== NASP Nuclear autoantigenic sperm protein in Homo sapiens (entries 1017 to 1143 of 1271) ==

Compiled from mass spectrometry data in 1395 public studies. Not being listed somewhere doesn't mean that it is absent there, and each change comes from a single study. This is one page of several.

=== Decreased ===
replicative senescent vs proliferative [NP-40-insoluble fraction of human IMR90 lung fibroblasts]: 1.6× (n=4)
replicative senescent vs proliferative, both ATP-supplemented [NP-40-soluble fraction of human IMR90 lung fibroblasts]: 1.5× (n=4)
replicative senescent vs proliferative [total lysate of human IMR90 lung fibroblasts]: 1.5× (n=4)
Inflachromene (5 days) vs untreated [proliferative early-passage human IMR90 lung fibroblasts]: 3.4× (n=3)
serum starvation (0.01% FBS, 1 day) vs complete medium [proliferative early-passage human IMR90 lung fibroblasts]: 2.3× (n=3)
induced hepatocytes vs iPSCs, both control [induced hepatocytes differentiated from human iPSCs in culture vs human induced pluripotent stem cells]: 5.4× (n=5)
Ngn2-induced neurons (18 days) vs hiPSCs [human hiPSC-derived Ngn2-induced neurons vs human hiPSCs]: 11× (n=2)
day 8 vs day 0 of neuronal differentiation [H9 human embryonic stem cells differentiating into induced neurons by NGN2 induction]: 1.7× (n=2)
day 10 vs day 0 of neuronal differentiation [H9 human embryonic stem cells differentiating into induced neurons by NGN2 induction]: 2.1× (n=2)
day 12 vs day 0 of neuronal differentiation [H9 human embryonic stem cells differentiating into induced neurons by NGN2 induction]: 2× (n=2)
ATG12 knockout vs wild type [day-12 induced neurons derived from human H9 embryonic stem cells]: 1.5× (n=3)
9 days of differentiation vs undifferentiated iPSCs [human iPSC-derived NGN2-induced glial-free excitatory neurons (igNeurons) differentiated from iPSCs]: 7.5× (n=3)
day 40 neurons vs undifferentiated iPSCs [human iPSC-derived NGN2-induced glial-free excitatory neurons (igNeurons) differentiated from iPSCs]: 7.4× (n=3)
day 7 of neuronal induction vs undifferentiated iPSCs [human iPSC-derived cells carrying doxycycline-inducible NGN2, cultured feeder-free]: 8.3× (n=3)
day 14 of neuronal induction vs undifferentiated iPSCs [human iPSC-derived cells carrying doxycycline-inducible NGN2, cultured feeder-free]: 5.3× (n=3)
day 60 vs day 5 of maturation, cTnC D65A mutant [human iPSC-derived cardiomyocytes]: 3× (n=3)
iPSC-derived endothelial cells (day 21) vs undifferentiated iPSCs [human iPSC-derived endothelial cells vs human induced pluripotent stem cells]: 6.3× (n=3)
day 17 of differentiation vs day 0 [human induced pluripotent stem cells differentiated into keratinocytes in culture]: 4.1× (n=5)
day 7 of neuronal differentiation vs undifferentiated iPSCs [human KOLF2.1J iPSCs differentiated into neurons in culture]: 6.1× (n=5)
day 10 of neuronal differentiation vs undifferentiated iPSCs [human KOLF2.1J iPSCs differentiated into neurons in culture]: 8.8× (n=5)
day 14 of neuronal differentiation vs undifferentiated iPSCs [human KOLF2.1J iPSCs differentiated into neurons in culture]: 12× (n=5)
day 21 of neuronal differentiation vs undifferentiated iPSCs [human KOLF2.1J iPSCs differentiated into neurons in culture]: 10× (n=5)
day 28 of neuronal differentiation vs undifferentiated iPSCs [human KOLF2.1J iPSCs differentiated into neurons in culture]: 13× (n=5)
day 5 vs day 0 of doxycycline-induced NGN3 differentiation [human NGN3-inducible iPSC-derived neurons (NGN3m line) differentiated in culture]: 4.8× (n=3)
day 5 vs day 3 of doxycycline-induced NGN3 differentiation [human NGN3-inducible iPSC-derived neurons (NGN3m line) differentiated in culture]: 3.8× (n=3)
day 4 of differentiation vs day 0 iPSCs [human Ff-I01 iPSCs differentiated into hepatocyte-like cells in 2D culture]: 2.2× (n=2)
day 7 of differentiation vs day 0 iPSCs [human Ff-I01 iPSCs differentiated into hepatocyte-like cells in 2D culture]: 3.6× (n=3)
day 9 of differentiation vs day 0 iPSCs [human Ff-I01 iPSCs differentiated into hepatocyte-like cells in 2D culture]: 3.4× (n=3)
day 11 of differentiation vs day 0 iPSCs [human Ff-I01 iPSCs differentiated into hepatocyte-like cells in 2D culture]: 4.5× (n=3); this study has 3 more such comparisons
basal-out suspension culture vs Matrigel culture, both in differentiation medium for 6 days [human jejunal enteroids derived from adult stem cells]: 2.4× (n=4)
apical-out suspension culture vs Matrigel culture, both in differentiation medium for 6 days [human jejunal enteroids derived from adult stem cells]: 5.9× (n=4)
MYLIP knockdown vs non-targeting control [lysosomes isolated by Lyso-IP from human K562 CRISPRi cells (total lysosomal extract)]: 1.3× (n=3)
ATP6V1E1 knockdown vs non-targeting control [lysosomes isolated by Lyso-IP from human K562 CRISPRi cells (total lysosomal extract)]: 2.2× (n=3)
imatinib-resistant ImR vs parental K562, both drug-free [human K562 chronic myeloid leukemia cells and their imatinib-resistant derivative ImR]: 1.3× (n=4)
differentiation day 2 (48 h) vs proliferating myoblasts (day -1) [immortalized human KM155C25 skeletal muscle satellite cells]: 1.3× (n=3)
differentiation day 3 (72 h) vs proliferating myoblasts (day -1) [immortalized human KM155C25 skeletal muscle satellite cells]: 1.6× (n=3)
differentiation day 4 (96 h) vs proliferating myoblasts (day -1) [immortalized human KM155C25 skeletal muscle satellite cells]: 1.9× (n=3)
bicalutamide-resistant vs parental [human LNCaP prostate cancer cells grown in 2D culture]: 1.8× (n=3)
apalutamide-resistant vs parental [human LNCaP prostate cancer cells grown in 2D culture]: 2.4× (n=3)
bicalutamide-resistant vs parental [human LNCaP prostate cancer cells grown as 3D organoids in matrix]: 1.6× (n=4)
apalutamide-resistant vs parental [human LNCaP prostate cancer cells grown as 3D organoids in matrix]: 2× (n=4)
10 nM R1881 vs ethanol vehicle [human LNCaP cells grown in charcoal-stripped serum medium]: 3.6× (n=3)
day 15 of differentiation vs day 0, wild type [human LUHMES cells differentiated towards neurons in culture]: 2.5× (n=3)
M1 macrophages vs monocytes [monocyte-derived myeloid cells from healthy human blood donors vs monocytes from healthy human blood donors]: 3.5× (n=3)
M2 macrophages vs monocytes [monocyte-derived myeloid cells from healthy human blood donors vs monocytes from healthy human blood donors]: 4.6× (n=3)
ovariectomy with vehicle vs intact mice with vehicle [MM134 human lobular carcinoma cell xenograft tumours grown intraductally in mouse mammary glands]: 2.2× (n=5)
TGF-β1 (10 days) vs untreated [human MCF10A cells]: 1.4× (n=2)
STARD7 shRNA knockdown vs control shRNA [human MCF7 breast cancer cells]: 1.6× (n=3)
palbociclib (7 days) vs DMSO, in serum-containing medium [human MDA-MB-231 breast cancer cells]: 3.8× (n=2)
palbociclib (7 days) vs DMSO, serum-free medium for the last 24 h [human MDA-MB-231 breast cancer cells]: 3.1× (n=3)
palbociclib (7 days) vs DMSO [serum-free culture medium of human MDA-MB-231 breast cancer cells]: 1.9× (n=3)
CPYPP (10 µM, 24 h) vs untreated [human MDA-MB-435 cells]: quantified only in control (n=2)
doxycycline-induced EWSR1-FLI1 knockdown vs untreated [human MHH-ES-1 Ewing sarcoma cells with doxycycline-inducible EWSR1-FLI1 shRNA]: 1.5× (n=3)
PMA vs untreated [human MO3.13 oligodendroglial cell line]: 1.5× (n=3)
differentiation time point 10 vs time point 1 [human iPSC-derived patterned motor neurons]: 4.8× (n=2)
day 10 vs day 1 of differentiation, without IGF1 [primary human myotubes differentiated in culture from skeletal muscle myoblasts in serum-free medium]: 1.9× (n=4)
day 10 vs day 1 of differentiation, with IGF1 [primary human myotubes differentiated in culture from skeletal muscle myoblasts in serum-free medium]: 2.2× (n=4)
neural progenitor cells vs pluripotent stem cells [neural progenitor cells differentiated from human induced pluripotent stem cells vs human induced pluripotent stem cells]: 1.8× (n=6)
3D neurosphere culture vs 2D monolayer culture [iPSC-derived neural stem cells from human donors]: 1.5× (n=5)
day 21 neural stem cells vs day 0 iPSCs [3D neural stem cell spheroids derived from human SBAD2 iPSCs by neural induction vs human SBAD2 induced pluripotent stem cells]: 1.6× (n=5)
doxycycline-induced CDS2 knockout vs DMSO vehicle [human OMM2.5 uveal melanoma cells expressing Cas9 with a doxycycline-inducible CDS2 sgRNA]: 1.6× (n=3)
day 59 duct-like organoids vs day 13 pancreatic progenitors [pancreatic cells differentiated in vitro from human embryonic stem cell line HUES8]: 2.2× (n=3)
PC3 prostate cancer cells vs benign RWPE-1 cells, both in MEM [human PC3 prostate cancer cells vs human RWPE-1 benign prostate epithelial cells]: 2.2× (n=3)
day 3 vs day 0 of neuronal induction, 2D culture [human ReNcell neural stem cells differentiated into neurons]: 1.8× (n=2)
day 8 vs day 0 of neuronal induction, 2D culture [human ReNcell neural stem cells differentiated into neurons]: 3.1× (n=2)
day 18 vs day 0 of neuronal induction, 2D culture [human ReNcell neural stem cells differentiated into neurons]: 3.7× (n=2)
day 3 vs day 0 of neuronal induction, 3D culture [human ReNcell neural stem cells differentiated into neurons]: 1.7× (n=2); this study has 2 more such comparisons
palbociclib 6 days vs 2 days [human RPE1 cells arrested in G1 with palbociclib]: 1.6× (n=3)
retinoic acid (7 days) vs vehicle [human SH-SY5Y neuroblastoma cells]: 1.6× (n=3)
FT671 vs DMSO, undifferentiated [human SH-SY5Y neuroblastoma cells]: 1.9× (n=3)
retinoic acid in 10% FBS for 6 days vs undifferentiated [human SH-SY5Y neuroblastoma cells]: 1.9× (n=3)
retinoic acid then retinoic acid plus TPA in 10% FBS for 6 days vs undifferentiated [human SH-SY5Y neuroblastoma cells]: 1.7× (n=3)
differentiation for 10 days vs undifferentiated, wild type [human SH-SY5Y neuroblastoma cells]: 4.3× (n=3)
oxaliplatin vs untreated, both with scramble siRNA [human SW620 colorectal cancer cells]: 1.8× (n=3)
day 60 vs day 40 [intact dorsal forebrain-enriched telencephalic organoids grown from human H9 embryonic stem cells]: 1.5× (n=3)
day 90 vs day 60 [intact dorsal forebrain-enriched telencephalic organoids grown from human H9 embryonic stem cells]: 1.8× (n=3)
TNF plus cycloheximide (4 h) vs before treatment [culture supernatant of human THP-1 cells]: 1.9× (n=4)
TNF plus cycloheximide (24 h) vs before treatment [culture supernatant of human THP-1 cells]: 1.5× (n=4)
PMA-differentiated M0 macrophages vs undifferentiated THP-1 monocytes [PMA-differentiated human THP-1 macrophages vs human THP-1 cells]: 4.6× (n=3)
squamous cell carcinoma vs basal cell carcinoma [tumour interstitial fluid from human skin tumour biopsies]: 3.3× (n=7)
TNF plus Smac mimetic plus IDN-6556 (7 h) vs untreated [culture supernatant of human U937 cells]: 1.9× (n=4)
1 mM glyoxal (48 h) vs untreated [primary human umbilical vein endothelial cells (HUVEC)]: 1.6× (n=4)
TBXT-inhibiting DARPin D4 vs control DARPin E3_5, both with non-targeting sgRNA [human UM-Chor1 chordoma cells expressing Cas9]: 2× (n=3)
TA shRNA knockdown vs no knockdown, both with doxycycline for 9 days [human WaGa Merkel cell carcinoma cells]: 1.7× (n=3)
TA shRNA knockdown vs wild type (10 days) [human WaGa Merkel cell carcinoma cells]: 1.9× (n=3)
aging vs control [human WI-38 fibroblast cells]: 8.3×

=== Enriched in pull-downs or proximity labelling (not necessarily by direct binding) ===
ARNTL pull-down vs IgG, enzalutamide-resistant 42D cells [RIME pull-downs from human 42D enzalutamide-resistant prostate cancer cells]: 2.5× (n=4)
ILS-1 probe with UV crosslinking vs DMSO [avidin pull-downs of the soluble fraction from human A549 cells]: 2.6× (n=6)
1 µM EdU vs no EdU [EdU-labelled chromatin pull-downs from human cultured cells]: 3.5× (n=3)
Sid bait pull-down vs resin without bait, untreated cells [Sid-bait resin pull-downs from human cultured cells]: quantified only in untreated, Sid (n=3)
BirA*-METTL3 (N-terminal) pull-down vs BirA* alone [streptavidin BioID pull-downs from human HEK293 T-REx Flp-In cells]: 3.7× (n=4)
BirA*-METTL3 (N-terminal) pull-down vs NLS-BirA* [streptavidin BioID pull-downs from human HEK293 T-REx Flp-In cells]: 2.3× (n=4)
TurboID-PARP7 pull-down vs parental cells without TurboID [streptavidin pull-downs of biotinylated proteins from human HAP1 cells]: quantified only in TurboID-PARP7 (n=3)
EdU-biotin nascent DNA pull-down vs no biotin-azide control [nascent DNA iPOND pull-downs from human HCT116 cells]: quantified only in untreated (n=3)
PP1alpha pull-down vs GFP alone [Strep-Tactin pull-downs from human HEK293 Flp-In T-REx cells stably expressing Strep-HA tagged bait proteins]: 3.4× (n=3)
FLAG-POLR3B R103H pull-down vs empty FLAG vector, 11 h [anti-FLAG pull-downs from human HEK293 cells transfected with FLAG-tagged constructs]: 3× (n=3)
EHMT2-BirA*Flag pull-down vs BirA*Flag alone [streptavidin pull-downs from human HEK293 cells]: 7× (n=3)
RAB5C-SAMM50 split-TurboID vs SAMM50 C-terminal half alone, steady state [streptavidin pull-downs of biotinylated proteins from human HEK293 cells expressing split-TurboID constructs]: quantified only in RAB5C-SAMM50 split (n=3)
BmTyr with Cu labeling vs untransfected [human HEK293T cells, nucleus proximity-labeling samples]: 5.2× (n=3)
ARL6IP1 homodimer (V1-ARL6IP1/V2-ARL6IP1) pull-down vs Venus control [GFP-Trap pull-downs from human HEK293T cells transiently expressing split-Venus constructs]: 2.5× (n=3)
ARL6IP1-FAM134B heterodimer (V1-ARL6IP1/V2-FAM134B) pull-down vs Venus control [GFP-Trap pull-downs from human HEK293T cells transiently expressing split-Venus constructs]: 2.6× (n=3)
FLAG-YARS1 pull-down vs FLAG tag alone [anti-FLAG pull-downs from human HEK293T cells transfected with FLAG-tagged YARS1 vs anti-FLAG pull-downs from human HEK293T cells transfected with FLAG tag only]: quantified only in FLAG-YARS1 (n=3)
CQ83 probe vs no probe [streptavidin pull-downs from lysates of human HEK293T cells]: 2.6× (n=2, technical repeats)
APEX2-lamin A fusion vs free APEX2 [streptavidin pull-downs of biotinylated proteins from live human HEK293T cells expressing APEX2 constructs]: 2.4× (n=4)
SunTag-lamin A vs untagged lamin A [streptavidin pull-downs from paraformaldehyde-fixed human HEK293T cells expressing lamin A, labelled in trans with scFv-APEX2]: 2× (n=3)
FLAG-GAPDH pull-down vs FLAG-GFP alone, both with conjugation-defective ISG15-AA [anti-FLAG pull-downs from human HEK293T cells co-expressing the ISG15 conjugation enzymes E1, E2 and E3]: 2.6× (n=3)
His-VHHp62 pull-down vs beads without VHHp62 [anti-His magnetic bead pull-downs from lysates of human Huh7 cells]: 2.1× (n=3)
MYB ChIP vs IgG ChIP, both DMSO-treated [ChIP pull-downs of crosslinked chromatin from human Jurkat cells]: quantified only in DMSO MYB (n=4)
ARNTL pull-down vs IgG, cells in FBS [RIME pull-downs from human LNCaP prostate cancer cells]: 2.5× (n=4)
Tks5-BirA* pull-down vs BirA* alone pull-down [avidin pull-downs of biotinylated proteins from human MDA-MB-231 breast cancer cells stably expressing BirA* fusions, grown on gelatin with biotin]: 2.6× (n=2)
DeltaPX-Tks5-BirA* pull-down vs BirA* alone pull-down [avidin pull-downs of biotinylated proteins from human MDA-MB-231 breast cancer cells stably expressing BirA* fusions, grown on gelatin with biotin]: 2.6× (n=2)
DDR1 pY484 phosphopeptide pull-down vs blocked beads [pull-downs from a mixed lysate of human Jurkat, MCF-7, MV4-11 and SK-N-BE2 cells]: 2.5× (n=14, technical repeats)
V5-CT45 pull-down vs V5 alone [anti-V5 pull-downs from human OVCAR5 ovarian cancer cells]: 4.9× (n=3)
TurboID-TAp53β pull-down vs TurboID alone [streptavidin pull-downs from human U2OS Flp-In T-REx cells expressing TurboID fusions, induced with tetracycline for 24 h]: 6.5× (n=3)
TurboID-Δ133p53α pull-down vs TurboID alone [streptavidin pull-downs from human U2OS Flp-In T-REx cells expressing TurboID fusions, induced with tetracycline for 24 h]: 3.2× (n=3)
TurboID-Δ133p53β pull-down vs TurboID alone [streptavidin pull-downs from human U2OS Flp-In T-REx cells expressing TurboID fusions, induced with tetracycline for 24 h]: 2.1× (n=3)
TurboID-Δ40p53α pull-down vs TurboID alone [streptavidin pull-downs from human U2OS Flp-In T-REx cells expressing TurboID fusions, induced with tetracycline for 24 h]: 9× (n=3)

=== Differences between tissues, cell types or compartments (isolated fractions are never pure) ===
embryonal carcinoma cells vs foreskin fibroblasts [Homo sapiens]: 23× higher (n=3)
primary adipocytes vs stromal vascular fraction [Homo sapiens]: 4.9× lower (n=7)
immune-enriched vs tumor-enriched cellular neighborhood [archival FFPE triple-negative breast cancer tissue, laser-microdissected cellular neighborhoods]: 2.1× lower (n=4)
CAF secretome vs colorectal cancer cell secretome [Homo sapiens culture medium]: 1.7× lower (n=9)
cancer-associated fibroblasts vs cancer cell lines [Homo sapiens]: 1.9× lower (n=3)
nucleus vs cytosol, resting cells [Homo sapiens CD4+ T cells]: 3.6× lower (n=3)
membrane/organelle fraction vs cytosol, resting cells [Homo sapiens CD4+ T cells]: 2.1× lower (n=3)
CD8+ T cells vs B cells [Homo sapiens]: 2.2× lower (n=4)
DCX-YFP high vs DCX-YFP negative cells, time point 1 [FACS-sorted cells from human cerebral organoids carrying a DCX-YFP reporter]: 1.7× lower (n=3)
cortical plate vs ventricular zone [microdissected layers of human developing neocortex]: 3.4× lower (n=4, technical repeats)